NOP53 – Ribosome biogenesis protein NOP53, Homo sapiens (entries 1 to 295 of 591)

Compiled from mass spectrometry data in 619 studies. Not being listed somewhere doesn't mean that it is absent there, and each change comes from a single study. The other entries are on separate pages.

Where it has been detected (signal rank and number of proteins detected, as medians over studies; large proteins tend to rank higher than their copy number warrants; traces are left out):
iPSC-derived midbrain progenitor cells; #480 of 6700 (1 study)
EBC-1 cells; #960 of 7100 (1 study)
TT cells; #1100 of 8100 (1 study)
Flp-In T-REx 293 cells; #1100 of 8300 (1 study)
cultured breast cell line; #1000 of 6900 (1 study)
imBMEP-A cells; #750 of 3500 (1 study)
KCNR cells; #1400 of 8700 (1 study)
cancer cell lines; #1200 of 6900 (2 studies, 470 to 2000)
KYSE-270 cells; #1400 of 8300 (1 study)
1321N1 cells; #1600 of 11000 (1 study)
Mast97 cells; #1500 of 8700 (1 study)
embryonic stem cells; #1500 of 7100 (6 studies, 1300 to 3300)
OV231 cells; #1500 of 7200 (1 study)
MDA-MB-435 cells; #820 of 2000 (1 study)
ES-2 cells; #1300 of 4800 (1 study)
hematopoietic stem cells; #1100 of 3500 (1 study)
MEL202 R625G-DEG cells; #1700 of 7900 (1 study)
CHP-212 cells; #830 of 1900 (1 study)
SK-MEL-147 cells; #1700 of 8000 (1 study)
A431 cells; #1700 of 8000 (2 studies, 800 to 2600)
MAST109 cells; #1800 of 8700 (1 study)
BLM cells; #1700 of 7700 (1 study)
SNU-C5 cells (Homo sapiens with Escherichia coli); #1900 of 9100 (1 study)
stem cell-derived cerebral organoids; #1500 of 5600 (1 study)
SU.86.86 cells; #1800 of 7900 (1 study)
SCaBER cells; #1500 of 5400 (1 study)
SNU-C5 cells; #1800 of 8000 (1 study)
LNCaP AI cells; #1700 of 6700 (1 study)
induced pluripotent stem cells; #1900 of 7700 (13 studies, middle half 1700 to 2100)
iPSC-derived dopaminergic neurons; #2000 of 8800 (1 study)
SK-MEL-239 cells; #1500 of 4700 (1 study)
trophectoderm-like cells; #2100 of 8600 (1 study)
PEO1 cells; #1800 of 6300 (1 study)
JHOC-5 cells; #1900 of 6900 (2 studies, 1700 to 2000)
RD cells; #2000 of 7700 (2 studies, 1700 to 2200)
giant cell tumor of bone cells; #1900 of 7000 (1 study)
K029A cells; #1800 of 6600 (1 study)
SEM cells; #2100 of 8100 (1 study)
Caco-2 cells; #1800 of 5900 (2 studies, 1500 to 2000)
RCC4 cells; #1800 of 6300 (1 study)
bone marrow mesenchymal stem cells; #2000 of 7100 (1 study)
embryoid bodies; #2000 of 7200 (1 study)
OVCAR-3 cells; #2200 of 8700 (2 studies, 1800 to 2500)
HEK293 Flp-In cells; #2200 of 8400 (1 study)
SK-N-BE(2) cells (Homo sapiens with Human alphaherpesvirus 3); #1800 of 5600 (1 study)
A1847 cells; #1600 of 4400 (1 study)
TIG-3 cells; #2000 of 6700 (1 study)
HaCaT cells (Homo sapiens with Human alphaherpesvirus 1); #1900 of 5800 (1 study)
RC-K8 cells; #2200 of 7800 (1 study)
NCI-H23 cells; #1900 of 6100 (2 studies, 1500 to 2300)
A549-ACE2 cells (Homo sapiens with Severe acute respiratory syndrome-related coronavirus); #1900 of 5700 (1 study)
hESC-derived organoids; #2100 of 7200 (1 study)
HL-60 cells; #1900 of 5500 (4 studies, 1000 to 3600)
SK-MEL-28 cells; #2100 of 7000 (2 studies, 1600 to 2600)
OPM-2 cells; #2300 of 8100 (1 study)
SK-MEL-2 cells; #2000 of 6600 (1 study)
osteosarcoma cells; #2100 of 7100 (1 study)
KM12 cells; #1900 of 5500 (2 studies, 1400 to 2400)
Huh-7 Lunet cells; #1300 of 2700 (1 study)
MelJuSo cells; #1800 of 5000 (2 studies, 1700 to 2000)
HEK293 cells; #2100 of 6800 (36 studies, middle half 1800 to 2800)
H460 cells; #1800 of 4800 (2 studies, 1200 to 2400)
NLF cells; #1600 of 3600 (1 study)
A549 cells (Homo sapiens with Influenza A virus); #2200 of 7100 (4 studies, 2000 to 3000)
PLB-985 cells; #2000 of 5900 (1 study)
lymphoma cell lines; #2500 of 9100 (1 study)
BE(2)-C cells; #2000 of 5400 (2 studies, 1900 to 2000)
RKO cells; #2000 of 5900 (7 studies, 1900 to 2700)
HCT116 cells; #2000 of 5700 (28 studies, middle half 1600 to 2300)
SK-OV-3 cells; #1800 of 4400 (2 studies, 1500 to 2100)
LP-1 cells; #2400 of 8100 (1 study)
MIA PaCa-2 cells; #2100 of 6100 (8 studies, middle half 1900 to 2500)
MCF10A cells; #2300 of 7200 (5 studies, 1500 to 3300)
glioblastoma cells; #2300 of 7200 (3 studies, 1300 to 5900)
NT2-D1 cells; #1900 of 4800 (1 study)
T-ALL cells; #2400 of 7500 (1 study)
A549-ACE2 cells (Homo sapiens with Severe acute respiratory syndrome coronavirus 2); #2100 of 5700 (3 studies, 1800 to 2400)
CaOV3 cells; #2000 of 5000 (1 study)
HT-29 cells; #2400 of 7500 (5 studies, 1400 to 3700)
BeWo b30 cells; #1700 of 4000 (1 study)
A375 cells; #2100 of 5900 (12 studies, middle half 1500 to 2800)
MD55A3 cells; #2500 of 7700 (1 study)
Huh7 cells (Homo sapiens with Severe acute respiratory syndrome coronavirus 2); #2200 of 5900 (2 studies, 1900 to 2400)
EGI-1 cells; #2100 of 5800 (1 study)
A549-ACE2 cells; #2100 of 5700 (3 studies, 1900 to 2400)
NCI-H1568 cells; #2400 of 7200 (1 study)
Ramos cells; #2100 of 5500 (4 studies, 720 to 2700)
Flp-In 293 cells; #2500 of 7700 (1 study)
gastric cancer cell lines; #2500 of 7500 (1 study)
HFFF2 cells (Homo sapiens with Human betaherpesvirus 5); #2400 of 6800 (1 study)
Calu-3 cells; #2500 of 7400 (2 studies, 2000 to 3000)
Huh7 cells; #2500 of 7300 (10 studies, middle half 2200 to 2600)
A431/CCKBR cells; #1700 of 3500 (1 study)
NCI-H1975 cells; #2100 of 5500 (2 studies, 1700 to 2600)
Jurkat cells; #2400 of 6700 (12 studies, middle half 2100 to 3200)
HEK293T cells; #2200 of 5800 (29 studies, middle half 1700 to 2900)
KM12C cells; #2400 of 6800 (1 study)
SW480 cells; #2400 of 6900 (7 studies, 1300 to 3700)
T-REx-293 cells; #2500 of 7100 (2 studies, 1900 to 3000)
293T cells; #2600 of 7600 (1 study)
mesenchymal stem cells; #2400 of 6900 (2 studies, 2000 to 2800)
fibroblasts (Homo sapiens with Human betaherpesvirus 5); #2400 of 6900 (1 study)
293T cells (Homo sapiens with Severe acute respiratory syndrome coronavirus 2); #2600 of 7600 (1 study)
HMC3 cells; #2700 of 8100 (2 studies, 2100 to 3300)
HFFF2 cells; #2400 of 6700 (1 study)
SUM159PT cells; #2300 of 6000 (4 studies, 1900 to 2600)
SK-N-SH cells (Homo sapiens with Severe acute respiratory syndrome coronavirus 2); #2000 of 4600 (1 study)
NIH:OVCAR-3 cells; #2100 of 4900 (1 study)
DAOY cells; #2300 of 5900 (2 studies, 1400 to 3300)
MM.1S cells; #2500 of 6800 (5 studies, 2300 to 3300)
HaCaT cells; #2800 of 8400 (3 studies, 2000 to 2800)
AMO-1 cells; #1900 of 3900 (2 studies, 910 to 2900)
HEL cells; #2200 of 5500 (1 study)
SKOV3-IP1 cells; #2400 of 6300 (1 study)
hTERT RPE-1 cells; #2600 of 7100 (3 studies, 2100 to 3900)
diffuse intrinsic pontine glioma cells; #1600 of 2600 (1 study)
HAP1 cells; #2600 of 7200 (8 studies, middle half 2300 to 3200)
SH-SY5Y cells; #2700 of 8000 (10 studies, middle half 2300 to 3600)
SW620 cells; #2500 of 6800 (3 studies, 1500 to 3600)
IGROV1 cells; #2200 of 5200 (1 study)
OCI-AML3 cells; #2000 of 4300 (3 studies, 1200 to 2400)
IMR-90 cells; #2700 of 7500 (1 study)
A549 cells (Homo sapiens with Simian adenovirus Y25 with Severe acute respiratory syndrome coronavirus 2); #2500 of 6400 (1 study)
H4 neuroglioma cells; #1800 of 3500 (1 study)
Kasumi-1 cells; #2200 of 5200 (2 studies, 2200 to 2300)
NCI-H929 cells; #2900 of 8500 (1 study)
NBL-S cells; #1900 of 3900 (1 study)
EA.hy926 cells; #2800 of 7900 (2 studies, 2100 to 3500)
N/TERT-1 keratinocytes; #2600 of 6900 (1 study)
A2780 cells; #2700 of 7300 (3 studies, 2300 to 3000)
CD8+ CAR-T cells; #2500 of 6400 (1 study)
H1975 cells; #1700 of 3000 (1 study)
Caco-2 cells (Homo sapiens with Severe acute respiratory syndrome coronavirus 2); #2300 of 5100 (4 studies, 1300 to 3400)
LS180 cells; #3300 of 11000 (1 study)
H9 embryonic stem cells; #2200 of 4600 (1 study)
ChiPS4 cells; #2000 of 3900 (1 study)
A549 cells (Homo sapiens with Human adenovirus C serotype 5); #2400 of 5600 (1 study)
AGS cells; #2600 of 6400 (2 studies, 2500 to 2700)
1BR3-hTERT cells; #2800 of 7400 (1 study)
cultured cancer cells; #3000 of 8300 (1 study)
LPS141 cells; #2600 of 6600 (1 study)
JSQ-3 cells; #1900 of 3300 (1 study)
Calu-3 cells (Homo sapiens with Severe acute respiratory syndrome coronavirus 2); #2800 of 7400 (3 studies, 2400 to 3100)
OE33 cells; #2400 of 5500 (1 study)
K562 cells; #2600 of 6200 (20 studies, middle half 1800 to 3300)
KG-1 cells; #2600 of 6000 (1 study)
U2OS cells; #2700 of 6700 (12 studies, middle half 2100 to 3500)
A549 cells (Homo sapiens with Severe acute respiratory syndrome coronavirus 2); #2600 of 6000 (2 studies, 2200 to 2900)
NALM-6 cells; #3000 of 8100 (1 study)
PSN1 cells; #3200 of 8900 (1 study)
DLD-1 cells; #2500 of 5600 (6 studies, 1600 to 4200)
OMM2.3 cells; #1900 of 3300 (1 study)
WM239A cells; #2900 of 7200 (1 study)
pancreatic cancer cells; #2700 of 6300 (3 studies, 2600 to 4000)
A549-hACE2 cells (Homo sapiens with Severe acute respiratory syndrome coronavirus 2); #2800 of 6700 (1 study)
HSC-6 cells; #1900 of 3200 (1 study)
HMy2.C1R cells; #3000 of 7700 (1 study)
HepG2 cells; #2800 of 6700 (17 studies, middle half 2100 to 3300)
Merkel cell carcinoma xenograft tumor (Homo sapiens with Mus musculus); #3500 of 11000 (1 study)
OCI-AML2 cells; #2500 of 5200 (2 studies, 2300 to 2700)
peripheral blood leukemia cells; #2500 of 5500 (1 study)
brain endothelial cells; #3200 of 8500 (1 study)
choroid plexus organoids; #2700 of 6300 (1 study)
LNCaP cells; #2700 of 6300 (5 studies, 2300 to 4600)
Caki-1 cells; #2000 of 3400 (1 study)
AC16 cells (Homo sapiens with Severe acute respiratory syndrome coronavirus 2); #2300 of 4400 (1 study)
MCF-7 cells; #2800 of 6500 (18 studies, middle half 2200 to 3500)
U937 cells; #2600 of 5400 (4 studies, 2000 to 3000)
GP2d cells; #2800 of 6200 (1 study)
HCT-15 cells; #2600 of 5400 (1 study)
UM-UC-3 cells; #2500 of 5200 (1 study)
H226 cells; #2000 of 3100 (1 study)
A549 cells; #2800 of 6500 (22 studies, middle half 2300 to 3300)
osteoblasts; #3000 of 7100 (1 study)
QBI-293 cells; #2900 of 7000 (1 study)
OVCAR-8 cells; #2800 of 6300 (2 studies, 2300 to 3300)
HFFF-TERT fibroblasts (Homo sapiens with Vaccinia virus); #2900 of 6900 (2 studies, 2700 to 3100)
colon cancer cells; #2800 of 6100 (1 study)
A549-hACE2 cells; #2900 of 6700 (1 study)
DU145 cells; #2800 of 6200 (2 studies, 2000 to 3600)
KG-1a cells; #2700 of 6000 (1 study)
neural progenitor cells; #3000 of 7300 (3 studies, 2300 to 3100)
fibroblasts; #3000 of 7300 (3 studies, 1800 to 4600)
UT-7 cells; #2700 of 5900 (1 study)
SIG-M5 cells; #2700 of 5800 (1 study)
VL-17A cells; #2800 of 6100 (1 study)
Caki-2 cells; #2000 of 3300 (1 study)
SCC-25 cells; #2000 of 3300 (1 study)
SK-BR-3 cells; #2700 of 5700 (2 studies, 1700 to 3700)
BJ-5ta cells; #2900 of 6400 (1 study)
MOLM-13 cells; #2800 of 5800 (3 studies, 1700 to 4100)
THP-1 cells; #2800 of 6100 (7 studies, 2000 to 3600)
prostate tumor orthograft (Homo sapiens with Mus musculus); #2000 of 3000 (1 study)
MDA-MB-468 cells; #2900 of 6200 (4 studies, 2500 to 3500)
epithelial cells; #1900 of 2900 (1 study)
MDA-MB-231 cells; #2800 of 5900 (19 studies, middle half 2400 to 3400)
HT-1080 cells; #2600 of 5000 (5 studies, 1500 to 3400)
451Lu cells; #2300 of 4000 (1 study)
KM12L4a cells; #2700 of 5600 (1 study)
LS174T cells; #2800 of 6000 (1 study)
peripheral blood AML blasts; #2700 of 5500 (1 study)
RPE1 cells; #2600 of 5100 (2 studies, 2600 to 2700)
KM12SM cells; #3000 of 6700 (1 study)
ML-2 cells; #2800 of 5800 (1 study)
breast tumor; #2400 of 4100 (1 study)
HPAC cells; #2900 of 6100 (1 study)
CD4+ T cells; #3300 of 7700 (2 studies, 1400 to 5100)
SQ20B cells; #2100 of 3200 (1 study)
iPSC-derived cardiac cells; #3100 of 6800 (1 study)
OV81.2 cells; #3200 of 7200 (1 study)
LS1034 cells; #3300 of 7900 (1 study)
iPS cells; #2500 of 4300 (3 studies, 2000 to 2700)
ACHN cells; #2200 of 3400 (1 study)
coronary artery endothelial cells; #2600 of 4800 (2 studies, 1900 to 3300)
kidney endothelial cells; #3500 of 8500 (1 study)
HFFF-TERT fibroblasts; #3100 of 6900 (2 studies, 2700 to 3500)
NB4 cells; #2900 of 6000 (1 study)
Panc-1 cells; #3100 of 6600 (5 studies, 2700 to 3900)
iPSC-derived cardiomyocyte differentiation culture; #2500 of 4400 (1 study)
keratinocytes; #2500 of 4400 (2 studies, 2300 to 2700)
prostate cancer cells; #3500 of 8400 (2 studies, 3100 to 3900)
22Rv1 cells; #2900 of 6000 (3 studies, 1200 to 4200)
T cells; #2600 of 4600 (2 studies, 1800 to 3300)
OVSAHO cells; #2700 of 5000 (1 study)
iPSC-derived neurons; #2900 of 5700 (2 studies, 1900 to 3800)
OCI-AML5 cells; #2900 of 5900 (1 study)
SW1990 cells; #3200 of 7000 (1 study)
H441 cells; #3400 of 7700 (2 studies, 3100 to 3600)
aortic endothelial cells; #3600 of 8600 (1 study)
COR-L24 cells; #3600 of 8500 (1 study)
SD-1 cells; #2900 of 5700 (1 study)
umbilical vein endothelial cells; #2900 of 5600 (2 studies, 1800 to 4000)
THP-1 macrophages (Homo sapiens with Vaccinia virus); #3300 of 7200 (1 study)
SK-N-BE(2) cells; #3200 of 6600 (2 studies, 1700 to 4600)
naive pluripotent stem cells; #2600 of 4300 (1 study)
lung endothelial cells; #3600 of 8500 (1 study)
Huh7 cells (Homo sapiens with MERS coronavirus); #3200 of 6900 (1 study)
Hs 578T cells; #2900 of 5600 (2 studies, 2700 to 3200)
breast; #3000 of 5900 (1 study)
soleus muscle; #3000 of 5800 (1 study)
Burkitt lymphoma tumor; #2800 of 4900 (1 study)
HD-MB03 cells; #2600 of 4300 (2 studies, 2300 to 3000)
OMM2.5 cells; #2300 of 3400 (1 study)
HUVEC-CS cells; #3100 of 5900 (1 study)
HUVEC; #3300 of 6500 (5 studies, 2800 to 4200)
valve interstitial cells; #3500 of 7600 (1 study)
fibroblasts (Homo sapiens with human cytomegalovirus); #3300 of 6600 (1 study)
NCI-H2030 cells; #3100 of 5600 (2 studies, 3000 to 3100)
MEG-01 cells; #3500 of 7300 (2 studies, 3000 to 4000)
RS4;11 cells; #3100 of 5800 (1 study)
SK-N-BE(2)-C cells; #2800 of 4700 (1 study)
iPSC-derived cardiomyocytes; #3800 of 8600 (2 studies, 3700 to 4000)
A-498 cells; #3000 of 5300 (2 studies, 2200 to 3800)
T47D cells; #3400 of 6900 (1 study)
RH36 cells; #2700 of 4300 (1 study)
RPTEC/TERT1 cells; #2600 of 4000 (1 study)
double-positive cells; #3200 of 5800 (1 study)
NB1 cells; #3800 of 8300 (2 studies, 3600 to 4100)
cancer-associated fibroblasts; #3400 of 6700 (2 studies, 2400 to 4400)
cervical squamous cell carcinoma cells; #3400 of 6300 (1 study)
JeKo-1 cells; #3100 of 5500 (1 study)
pericytes (Homo sapiens with Human immunodeficiency virus 1 with Severe acute respiratory syndrome coronavirus 2); #3400 of 6500 (1 study)
CuFi-5 cells; #2600 of 3700 (1 study)
tonsil; #3000 of 5000 (1 study)
OCI-Ly1 cells; #3800 of 7900 (1 study)
HEK293T cells (Homo sapiens with Severe acute respiratory syndrome coronavirus 2); #3100 of 5200 (1 study)
liver endothelial cells; #3900 of 8400 (1 study)
dermal microvascular endothelial cells; #3500 of 6700 (2 studies, 2700 to 4300)
CHME3 cells; #2600 of 3800 (1 study)
D283 Med cells; #4200 of 9600 (1 study)
low-grade serous ovarian carcinoma cell lines; #3200 of 5500 (1 study)
HSMM-C3 cells; #2800 of 4100 (1 study)
pericytes (Homo sapiens with Severe acute respiratory syndrome coronavirus 2); #3500 of 6500 (1 study)
Mono-Mac-6 cells; #3300 of 6000 (1 study)
pericytes; #3500 of 6500 (1 study)
HK-2 cells (Homo sapiens with Severe acute respiratory syndrome coronavirus 2); #2900 of 4300 (1 study)
ERα-CALUX cells; #3000 of 4700 (1 study)
HFFF-TERT fibroblasts (Homo sapiens with human cytomegalovirus); #3300 of 5800 (1 study)
skin fibroblasts; #3300 of 5700 (3 studies, 3100 to 3700)
AC16 cells; #3500 of 6500 (2 studies, 2800 to 4200)
Panc 10.05 cells; #3300 of 5500 (1 study)
bladder cancer cell lines; #3100 of 4900 (1 study)
colorectal cancer organoids; #3500 of 6300 (2 studies, 3000 to 4100)
OKF6/TERT1 cells; #2900 of 4100 (1 study)
HFFF-TERT fibroblasts (Homo sapiens with Human betaherpesvirus 5); #3700 of 7000 (2 studies, 3100 to 4400)
MFM223 and MDA-MB-231 cells; #3700 of 6900 (1 study)
MOLT-4 cells; #3500 of 6100 (1 study)
ovarian clear cell carcinoma cells; #3500 of 6100 (1 study)
MV4-11 cells; #3700 of 6700 (5 studies, 1600 to 4000)
foreskin fibroblasts; #3800 of 7200 (1 study)
blood outgrowth endothelial cells; #4100 of 8300 (1 study)
cardiac endothelial cells; #4100 of 8400 (1 study)
GAMG cells; #3900 of 7400 (1 study)
U-87 MG cells; #4000 of 7900 (2 studies, 3700 to 4300)
HPNE cells; #3200 of 4900 (1 study)